Bacteroides thetaiotaomicron BT_0938 (HNH_5 domain-containing protein)

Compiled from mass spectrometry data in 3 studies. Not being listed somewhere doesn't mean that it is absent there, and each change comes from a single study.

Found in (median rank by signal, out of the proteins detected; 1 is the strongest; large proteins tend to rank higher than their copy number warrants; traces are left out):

• cultured cells [rank 800 of 2000 (2 studies, 530 to 1100)]

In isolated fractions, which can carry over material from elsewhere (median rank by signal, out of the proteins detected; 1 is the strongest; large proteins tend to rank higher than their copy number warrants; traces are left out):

• cultured cells, membranes [rank 510 of 3200 (1 study)]

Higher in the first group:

• Bacteroides thetaiotaomicron VPI-5482 cultures in minimal medium; mucin vs glucose as sole carbon source: 2.2-fold (n=3)
• whole cells of Bacteroides thetaiotaomicron VPI-5482; rokA deletion in ppGpp0 background vs ppGpp0 alone: 2.3-fold (n=6)

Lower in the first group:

• whole cells of Bacteroides thetaiotaomicron VPI-5482; BT1221 (G6PDH) deletion vs wild type: 1.6-fold (n=6)